**DST Uncharacterized protein in Gallus gallus [A0A1D5P0Y6]**

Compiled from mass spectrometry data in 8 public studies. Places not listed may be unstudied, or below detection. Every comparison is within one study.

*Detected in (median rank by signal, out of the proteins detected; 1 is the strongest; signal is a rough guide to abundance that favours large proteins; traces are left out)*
- midbrain; rank 1400 of 5800 (1 study)
- breast muscle; rank 900 of 1300 (1 study)
- bursa of Fabricius (Gallus gallus with Reticuloendotheliosis virus); rank 1900 of 5600 (1 study)
- liver; rank 2300 of 5300 (1 study)
- brain; rank 3100 of 6300 (1 study)
- DT40 cells; rank 4100 of 6100 (1 study)

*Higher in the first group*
- chondrogenic micromass cultures from chicken embryonic limb bud chondroprogenitor cells; day 6 vs day 1 of chondrogenic culture: 1.7× (n=3)

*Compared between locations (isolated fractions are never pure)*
- Gallus gallus embryo cells; migrasomes (collagen) vs cell body: 1.4× higher (n=3)